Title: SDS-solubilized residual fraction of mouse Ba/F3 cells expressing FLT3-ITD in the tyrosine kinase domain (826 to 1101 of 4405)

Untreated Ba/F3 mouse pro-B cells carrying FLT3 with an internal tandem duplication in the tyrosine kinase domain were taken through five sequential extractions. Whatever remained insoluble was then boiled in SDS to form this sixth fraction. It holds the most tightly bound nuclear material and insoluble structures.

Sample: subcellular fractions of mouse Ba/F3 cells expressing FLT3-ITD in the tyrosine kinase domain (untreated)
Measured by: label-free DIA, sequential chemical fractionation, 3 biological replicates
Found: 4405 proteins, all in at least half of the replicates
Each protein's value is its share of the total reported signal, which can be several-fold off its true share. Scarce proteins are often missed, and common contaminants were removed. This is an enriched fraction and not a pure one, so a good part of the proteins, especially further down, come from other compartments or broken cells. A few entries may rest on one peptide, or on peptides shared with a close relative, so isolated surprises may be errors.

Cap1: 180 ppm; Ndufv1: 180 ppm; Ddi1: 180 ppm; Tcea1: 180 ppm; Polr2d: 180 ppm; Agk: 180 ppm; Ezr: 180 ppm; Eif3e: 180 ppm; Ppp1r10: 180 ppm; Nop10: 180 ppm; Ngdn: 180 ppm; Afg3l2: 180 ppm; Plrg1: 180 ppm; Mtrex: 180 ppm.
Tmx2: 180 ppm; Atp13a1: 180 ppm; Sf3a2: 180 ppm; Srp68: 180 ppm; Msh2: 180 ppm; Copa: 180 ppm; Emc4: 180 ppm; Gsn: 180 ppm; Pspc1: 180 ppm; Esyt1: 180 ppm; Eif3i: 180 ppm; Ddx24: 180 ppm; Fads2: 180 ppm; Wdr33: 180 ppm.
Utp15: 180 ppm; Slc3a2: 180 ppm; Fyttd1: 180 ppm; Blmh: 180 ppm; Rbm42: 180 ppm; Rfc4: 180 ppm; Zc3hav1: 180 ppm; Mar-02: 180 ppm; Gng12: 180 ppm; Wdr75: 180 ppm; Agps: 180 ppm; Ndufs4: 180 ppm; Smarcd2: 180 ppm; Ddx23: 180 ppm.
Fkbp1a: 180 ppm; Vps13c: 170 ppm; Psma2: 170 ppm; Dlat: 170 ppm; Tmed5: 170 ppm; Polr2g: 170 ppm; Acadm: 170 ppm; Rps27a: 170 ppm; Dcaf13: 170 ppm; Abcf1: 170 ppm; Ssbp1: 170 ppm; Nup133: 170 ppm; Baz1a: 170 ppm; Rhog: 170 ppm.
Nup58: 170 ppm; Cep55: 170 ppm; Rab10: 170 ppm; Ccdc47: 170 ppm; Gmps: 170 ppm; Ube2k: 170 ppm; Htra2: 170 ppm; Mbd2: 170 ppm; Arhgef1: 170 ppm; Ogt: 170 ppm; Psma5: 170 ppm; Sep-06: 170 ppm; Polr2a: 170 ppm; Dctn2: 170 ppm.
Nvl: 170 ppm; Osbpl8: 170 ppm; Spcs1: 170 ppm; Hnrnph2: 170 ppm; Cherp: 170 ppm; RTRAF: 170 ppm; Cox7a2: 170 ppm; Qki: 170 ppm; Ostc: 170 ppm; Pgls: 170 ppm; Ppard: 170 ppm; Arglu1: 170 ppm; Sltm: 170 ppm; Mad1l1: 170 ppm.
Gpi: 170 ppm; Smarcc2: 170 ppm; Dnajc19: 170 ppm; Pgam5: 170 ppm; Nup37: 170 ppm; Ykt6: 170 ppm; Emc3: 170 ppm; Rtcb: 170 ppm; Fabp5: 170 ppm; Etfa: 170 ppm; Ndufb7: 170 ppm; Golgb1: 170 ppm; Wdr61: 170 ppm; Sin3a: 170 ppm.
Ube2l3: 170 ppm; Arcn1: 160 ppm; Ppil1: 160 ppm; Fat1: 160 ppm; Tgm2: 160 ppm; Rcl1: 160 ppm; Fads1: 160 ppm; Ech1: 160 ppm; Mtatp8: 160 ppm; Cnn2: 160 ppm; Add3: 160 ppm; Galk1: 160 ppm; Eif3k: 160 ppm; Pabpc1: 160 ppm.
Utp18: 160 ppm; Decr1: 160 ppm; Luc7l3: 160 ppm; Eif3b: 160 ppm; Nusap1: 160 ppm; Napa: 160 ppm; Ndufa12: 160 ppm; Usp14: 160 ppm; Preb: 160 ppm; Yme1l1: 160 ppm; Vat1: 160 ppm; Mtpn: 160 ppm; Polr2h: 160 ppm; Arl1: 160 ppm.
Atox1: 160 ppm; Kif22: 160 ppm; Pafah1b1: 160 ppm; Aaas: 160 ppm; Cept1: 160 ppm; Pitrm1: 160 ppm; Psmb1: 160 ppm; Nfyb: 160 ppm; Nudc: 160 ppm; Cstf3: 160 ppm; Eif4h: 160 ppm; Dnajc11: 160 ppm; Mrgbp: 160 ppm; Stim1: 160 ppm.
Zfr: 160 ppm; Rab5a: 160 ppm; Rtn3: 160 ppm; Aatf: 160 ppm; Capn1: 160 ppm; Arfgap3: 160 ppm; Erlin2: 160 ppm; Ogdh: 160 ppm; Bnip3: 160 ppm; Pgd: 160 ppm; Taldo1: 160 ppm; Pwp1: 160 ppm; Tbl2: 150 ppm; Seh1l: 150 ppm.
Larp1: 150 ppm; Gdi2: 150 ppm; Cpsf3: 150 ppm; Psma4: 150 ppm; Exosc8: 150 ppm; Upf1: 150 ppm; Ahsa1: 150 ppm; Eif3d: 150 ppm; Nars: 150 ppm; Ndufv3: 150 ppm; Sp110: 150 ppm; M6pr: 150 ppm; Ngp: 150 ppm; Tgfb1: 150 ppm.
Ide: 150 ppm; Idh3g: 150 ppm; Tcerg1: 150 ppm; Wtap: 150 ppm; Ube2m: 150 ppm; Tma7: 150 ppm; Scaf4: 150 ppm; Hibadh: 150 ppm; Sipa1l1: 150 ppm; Wdr46: 150 ppm; Crnkl1: 150 ppm; Utp11: 150 ppm; Ndrg1: 150 ppm; Ppa1: 150 ppm.
Bud31: 150 ppm; Noc3l: 150 ppm; Srsf10: 150 ppm; Glrx3: 150 ppm; Ppid: 150 ppm; Adck2: 150 ppm; Prrc2c: 150 ppm; Rasl10b: 150 ppm; Ahcy: 150 ppm; Rab21: 150 ppm; Ddx50: 150 ppm; Abcf2: 150 ppm; Aldh3a2: 150 ppm; Ccdc6: 150 ppm.
Prpf38a: 150 ppm; Aimp1: 150 ppm; Zcchc8: 150 ppm; Abt1: 150 ppm; Nmt1: 150 ppm; Emc1: 150 ppm; Ndufb6: 150 ppm; Pfkp: 150 ppm; Ythdc1: 150 ppm; Nup160: 150 ppm; Ak4: 140 ppm; Arfgap2: 140 ppm; Nasp: 140 ppm; Nedd8: 140 ppm.
Pura: 140 ppm; Fasn: 140 ppm; Thoc7: 140 ppm; Uqcrfs1: 140 ppm; Mphosph10: 140 ppm; Ctdspl2: 140 ppm; Msi2: 140 ppm; Rnf2: 140 ppm; Ckap5: 140 ppm; Padi4: 140 ppm; Srp72: 140 ppm; Rbmx: 140 ppm; Zc3h18: 140 ppm; Pex19: 140 ppm.
Hnrnpul1: 140 ppm; Mtx1: 140 ppm; Ehd4: 140 ppm; Irf2bp2: 140 ppm; Rpa1: 140 ppm; Acly: 140 ppm; Bak1: 140 ppm; Ak2: 140 ppm; Wdr3: 140 ppm; Them6: 140 ppm; Cdc73: 140 ppm; Glg1: 140 ppm; Nacc1: 140 ppm; Wdfy4: 140 ppm.
Rpa3: 140 ppm; Eif2s3x: 140 ppm; Fam136a: 140 ppm; Abce1: 140 ppm; Fcer1g: 140 ppm; Cstf1: 140 ppm; Smc4: 140 ppm; Atl3: 140 ppm; IntS13: 140 ppm; Cdk11b: 140 ppm; Ddx46: 140 ppm; Noc4l: 140 ppm; Pcnp: 140 ppm; Cpt2: 140 ppm.
Nol8: 140 ppm; Chrac1: 140 ppm; Mcts1: 140 ppm; Hspa4: 140 ppm; Dhx37: 140 ppm; Slc2a1: 140 ppm; S100a9: 140 ppm; Meaf6: 140 ppm; Fkbp4: 140 ppm; Xab2: 140 ppm; Metap2: 140 ppm; Ccdc12: 140 ppm; Phip: 140 ppm; Arf6: 140 ppm.
Mad2l1: 130 ppm; Ints3: 130 ppm; Ddx54: 130 ppm; Scfd1: 130 ppm; S100a4: 130 ppm; Iap: 130 ppm; Cox6b1: 130 ppm; Ddrgk1: 130 ppm; Mdh1: 130 ppm; Vamp5: 130 ppm.